## Igfbp6 (Insulin-like growth factor-binding protein 6), Rattus norvegicus [P35572]

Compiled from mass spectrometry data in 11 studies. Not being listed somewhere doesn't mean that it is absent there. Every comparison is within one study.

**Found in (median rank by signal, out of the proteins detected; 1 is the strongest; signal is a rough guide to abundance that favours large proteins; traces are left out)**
* cerebrospinal fluid; #180 of 730 (2 studies, 110 to 260)
* cultured neuronal cells; #560 of 6300 (1 study)
* glomerulus; #1000 of 6200 (1 study)
* PC12 cells; #750 of 2700 (2 studies, 370 to 1100)
* kidney tubules; #1300 of 5900 (1 study)
* kidney; #2600 of 5300 (2 studies, 1600 to 3700)

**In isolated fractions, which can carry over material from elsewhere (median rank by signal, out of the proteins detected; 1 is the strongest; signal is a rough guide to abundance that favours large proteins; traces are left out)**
* cultured neuronal cells, culture medium; #140 of 2900 (1 study)
* PC12 cells, culture medium; #250 of 1200 (1 study)

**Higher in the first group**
* 1 day of differentiation vs undifferentiated myoblasts — membrane-enriched fraction of rat L6 myoblast cell line differentiated into myotubes — 1.8-fold (n=3)
* 3 days of differentiation vs undifferentiated myoblasts — membrane-enriched fraction of rat L6 myoblast cell line differentiated into myotubes — 2.4-fold (n=3)
* 7-day myotubes vs undifferentiated myoblasts — membrane-enriched fraction of rat L6 myoblast cell line differentiated into myotubes — 2-fold (n=3)

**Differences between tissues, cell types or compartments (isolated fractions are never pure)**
* defect callus with scaffold vs contralateral bone, diabetic rats, 21 days — femoral bone tissue of rats — 1.8-fold higher (n=4)